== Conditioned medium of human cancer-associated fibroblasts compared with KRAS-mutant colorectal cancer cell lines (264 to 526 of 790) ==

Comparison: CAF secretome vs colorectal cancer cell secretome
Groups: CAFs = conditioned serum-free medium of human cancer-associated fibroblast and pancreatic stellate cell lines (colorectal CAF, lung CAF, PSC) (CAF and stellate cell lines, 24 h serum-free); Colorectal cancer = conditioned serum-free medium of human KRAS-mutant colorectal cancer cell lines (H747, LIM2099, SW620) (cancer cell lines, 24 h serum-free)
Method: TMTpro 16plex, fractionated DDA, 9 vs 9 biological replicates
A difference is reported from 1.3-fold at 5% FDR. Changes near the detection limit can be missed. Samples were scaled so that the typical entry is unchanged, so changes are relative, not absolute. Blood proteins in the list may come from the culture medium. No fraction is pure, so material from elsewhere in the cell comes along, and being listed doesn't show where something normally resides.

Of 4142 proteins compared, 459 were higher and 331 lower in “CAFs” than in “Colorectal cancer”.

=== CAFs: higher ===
XYLT1  2.2×, 6/6 agree
EFEMP1  2.2×, 9/9 agree
FKBP9  2.2×, 9/9 agree
PDLIM7  2.2×, 9/9 agree
CLEC3B  2.2×, 9/9 agree
HNMT  2.2×, 6/6 agree
HTRA1  2.1×, 9/9 agree
P4HA1  2.1×, 9/9 agree
TPM4  2.1×, 9/9 agree
MMP14  2.1×, 9/9 agree
MXRA7  2.1×, 9/9 agree
LBH  2.1×, 9/9 agree
MAPT  2.1×, 8/9 agree
TSPAN6  2.1×, 6/6 agree
PLOD2  2.1×, 9/9 agree
CRIP2  2.1×, 9/9 agree
APPL1  2.1×, 6/6 agree
ATG7  2.1×, 9/9 agree
HEG1  2×, 6/6 agree
PINX1  2×, 9/9 agree
SYNPO  2×, 6/6 agree
PTX3  2×, 9/9 agree
KIRREL1  2×, 8/9 agree
FAM114A1  2×, 9/9 agree
STOM  2×, 9/9 agree
ZYX  2×, 9/9 agree
TIMP1  2×, 9/9 agree
CKAP4  2×, 9/9 agree
GNG11  2×, 5/6 agree
ACTN1  2×, 9/9 agree
RNASE4  2×, 9/9 agree
SULF2  2×, 9/9 agree
TFPI  2×, 9/9 agree
NRG1  2×, 9/9 agree
CRTAP  2×, 9/9 agree
NPTN  2×, 6/6 agree
NEFM  2×, 8/9 agree
VCAM1  1.9×, 9/9 agree
EVA1B  1.9×, 9/9 agree
RBM4  1.9×, 6/6 agree
STC1  1.9×, 9/9 agree
FLNA  1.9×, 9/9 agree
CXCL1  1.9×, 8/9 agree
LGALS1  1.9×, 9/9 agree
CD81  1.9×, 9/9 agree
MMP10  1.9×, 9/9 agree
GPX3  1.9×, 9/9 agree
CSRP2  1.9×, 8/9 agree
CSRP1  1.9×, 9/9 agree
CCN1  1.9×, 9/9 agree
CD44  1.9×, 9/9 agree
PDGFRA  1.9×, 6/6 agree
MRC2  1.9×, 9/9 agree
CDH13  1.9×, 9/9 agree
DBN1  1.9×, 9/9 agree
TNFRSF8  1.9×, 9/9 agree
HM13  1.9×, 6/6 agree
QSOX1  1.9×, 9/9 agree
EHD3  1.9×, 6/6 agree
MAP1LC3B  1.9×, 9/9 agree
FBLIM1  1.9×, 9/9 agree
CFH  1.8×, 9/9 agree
PKP1  1.8×, 6/6 agree
MSN  1.8×, 9/9 agree
SEC24D  1.8×, 9/9 agree
DAB2  1.8×, 6/6 agree
SUMF1  1.8×, 9/9 agree
CD59  1.8×, 9/9 agree
OS9  1.8×, 9/9 agree
CLIC4  1.8×, 9/9 agree
GSDME  1.8×, 6/6 agree
POFUT2  1.8×, 6/6 agree
CFL2  1.8×, 9/9 agree
INPPL1  1.8×, 9/9 agree
VAT1  1.8×, 9/9 agree
MMP19  1.8×, 9/9 agree
PDLIM4  1.8×, 9/9 agree
PPP1R18  1.8×, 9/9 agree
C1orf198  1.8×, 9/9 agree
RPS6KA3  1.8×, 6/6 agree
ENAH  1.8×, 9/9 agree
MARCKS  1.8×, 9/9 agree
SRPX  1.8×, 9/9 agree
PARD3  1.8×, 9/9 agree
MAN1A1  1.8×, 9/9 agree
ALDH1A1  1.8×, 9/9 agree
FAF2  1.8×, 6/6 agree
RRBP1  1.8×, 9/9 agree
CAVIN1  1.8×, 9/9 agree
EDIL3  1.7×, 9/9 agree
SRPX2  1.7×, 9/9 agree
SRGAP1  1.7×, 6/6 agree
TPST1  1.7×, 9/9 agree
NT5E  1.7×, 9/9 agree
BPGM  1.7×, 8/9 agree
RHOC  1.7×, 9/9 agree
SGSH  1.7×, 9/9 agree
ABI3BP  1.7×, 6/6 agree
CYB5A  1.7×, 8/9 agree
ECM1  1.7×, 9/9 agree
PPP6R1  1.7×, 9/9 agree
FKBP14  1.7×, 9/9 agree
TFF2  1.7×, 8/9 agree
APPL2  1.7×, 9/9 agree
SEC22B  1.7×, 9/9 agree
ENG  1.7×, 9/9 agree
CHCHD3  1.7×, 6/6 agree
NDRG1  1.7×, 6/6 agree
TNFAIP6  1.7×, 9/9 agree
TRIP6  1.7×, 9/9 agree
CNN3  1.7×, 9/9 agree
SCARB2  1.7×, 9/9 agree
MYH10  1.7×, 9/9 agree
MMP1  1.7×, 9/9 agree
CCN3  1.7×, 8/9 agree
TUBB6  1.7×, 9/9 agree
POLR1F  1.7×, 6/6 agree
CAV1  1.7×, 9/9 agree
GNG12  1.7×, 9/9 agree
ACOX1  1.7×, 6/6 agree
ANGPTL4  1.6×, 9/9 agree
C9orf40  1.6×, 9/9 agree
FHL1  1.6×, 9/9 agree
PRSS23  1.6×, 9/9 agree
MYO1C  1.6×, 9/9 agree
GBP1  1.6×, 9/9 agree
ITGAV  1.6×, 9/9 agree
RTN4  1.6×, 9/9 agree
LIN9  1.6×, 6/6 agree
SERPINE1  1.6×, 9/9 agree
HSP90B1  1.6×, 9/9 agree

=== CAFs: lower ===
TRIM28  1.5×, 9/9 agree
PCSK9  1.5×, 9/9 agree
GSS  1.5×, 9/9 agree
SF3B4  1.5×, 9/9 agree
BMP4  1.5×, 9/9 agree
KRR1  1.5×, 9/9 agree
HTATIP2  1.5×, 9/9 agree
RPL7L1  1.5×, 9/9 agree
LSM4  1.5×, 9/9 agree
SMNDC1  1.5×, 9/9 agree
TPPP3  1.5×, 9/9 agree
NR2C2AP  1.5×, 9/9 agree
RSL1D1  1.5×, 9/9 agree
DNAJC8  1.5×, 9/9 agree
MITD1  1.5×, 9/9 agree
PHF5A  1.5×, 9/9 agree
ALMS1  1.5×, 6/6 agree
CDK2  1.5×, 9/9 agree
DDX21  1.5×, 9/9 agree
SUMO3  1.5×, 9/9 agree
CHMP4B  1.5×, 9/9 agree
HNRNPK  1.5×, 9/9 agree
CKMT1A  1.5×, 9/9 agree
BAIAP2  1.5×, 9/9 agree
ZMAT2  1.5×, 9/9 agree
SAFB2  1.5×, 9/9 agree
ANP32A  1.5×, 9/9 agree
MCRIP1  1.5×, 6/6 agree
LACTB2  1.5×, 9/9 agree
PHF6  1.5×, 9/9 agree
PGK1  1.5×, 9/9 agree
ITGB4  1.5×, 9/9 agree
THRAP3  1.5×, 9/9 agree
C1orf52  1.5×, 9/9 agree
SCRN1  1.5×, 9/9 agree
SFPQ  1.5×, 9/9 agree
CBX5  1.5×, 9/9 agree
COX4I1  1.5×, 8/9 agree
PPP2CA  1.5×, 9/9 agree
DAZAP1  1.5×, 9/9 agree
TMA16  1.5×, 9/9 agree
ANP32E  1.5×, 9/9 agree
PYM1  1.5×, 9/9 agree
PSMA7  1.5×, 9/9 agree
SRSF5  1.5×, 9/9 agree
GTF2A1  1.5×, 9/9 agree
GNPDA1  1.5×, 9/9 agree
SMC3  1.5×, 9/9 agree
LSM2  1.5×, 9/9 agree
MIX23  1.5×, 9/9 agree
CBX1  1.5×, 9/9 agree
EWSR1  1.5×, 9/9 agree
H1-4  1.5×, 9/9 agree
PSMA2  1.5×, 9/9 agree
NUCKS1  1.5×, 9/9 agree
HNRNPA2B1  1.5×, 9/9 agree
TUBA4A  1.5×, 9/9 agree
PBDC1  1.5×, 9/9 agree
CKAP2  1.5×, 9/9 agree
SDC1  1.5×, 9/9 agree
APEH  1.4×, 9/9 agree
CREB1  1.4×, 9/9 agree
RRP15  1.4×, 9/9 agree
GPALPP1  1.4×, 8/9 agree
SRSF7  1.4×, 9/9 agree
DDX23  1.4×, 9/9 agree
TMA7  1.4×, 9/9 agree
HIRIP3  1.4×, 8/9 agree
SNRPG  1.4×, 9/9 agree
NUDT21  1.4×, 9/9 agree
RBMXL1  1.4×, 8/9 agree
TBCA  1.4×, 9/9 agree
NPM1  1.4×, 9/9 agree
DKC1  1.4×, 9/9 agree
SSU72  1.4×, 9/9 agree
GON7  1.4×, 9/9 agree
RPS21  1.4×, 9/9 agree
NHERF1  1.4×, 8/9 agree
CDC26  1.4×, 8/9 agree
DPP3  1.4×, 9/9 agree
DDX27  1.4×, 9/9 agree
PEPD  1.4×, 9/9 agree
SF3B1  1.4×, 9/9 agree
NUTF2  1.4×, 9/9 agree
COX19  1.4×, 6/6 agree
PDRG1  1.4×, 9/9 agree
DCTPP1  1.4×, 9/9 agree
CDCA5  1.4×, 6/6 agree
MTAP  1.4×, 9/9 agree
MET  1.4×, 9/9 agree
MRPS27  1.4×, 6/6 agree
FUS  1.4×, 9/9 agree
NPEPL1  1.4×, 9/9 agree
SERBP1  1.4×, 9/9 agree
RTN3  1.4×, 6/6 agree
CACTIN  1.4×, 9/9 agree
HIF1AN  1.4×, 8/9 agree
CIRBP  1.4×, 9/9 agree
NIFK  1.4×, 9/9 agree
HSPE1  1.4×, 9/9 agree
NIF3L1  1.4×, 9/9 agree
TOP1  1.4×, 9/9 agree
C11orf54  1.4×, 9/9 agree
GRB2  1.4×, 9/9 agree
MKI67  1.4×, 9/9 agree
HNRNPR  1.4×, 9/9 agree
YWHAZ  1.4×, 9/9 agree
EDF1  1.4×, 8/9 agree
SRSF2  1.4×, 9/9 agree
RPL24  1.4×, 9/9 agree
RAD23B  1.4×, 9/9 agree
LSM8  1.4×, 9/9 agree
CCAR1  1.4×, 9/9 agree
RSRC1  1.4×, 9/9 agree
SUPT16H  1.4×, 9/9 agree
NAXE  1.4×, 9/9 agree
SMC1A  1.4×, 9/9 agree
API5  1.4×, 9/9 agree
RPS28  1.4×, 9/9 agree
XRCC6  1.4×, 9/9 agree
SNRPA  1.4×, 9/9 agree
TSKU  1.4×, 8/9 agree
CCDC86  1.4×, 9/9 agree
COX17  1.4×, 9/9 agree
LRRFIP1  1.4×, 9/9 agree
THOC5  1.4×, 6/6 agree
LUC7L3  1.4×, 9/9 agree
PSMA4  1.4×, 9/9 agree
SHTN1  1.4×, 8/9 agree
TRA2B  1.4×, 9/9 agree
LMNB2  1.4×, 9/9 agree
GLG1  1.4×, 9/9 agree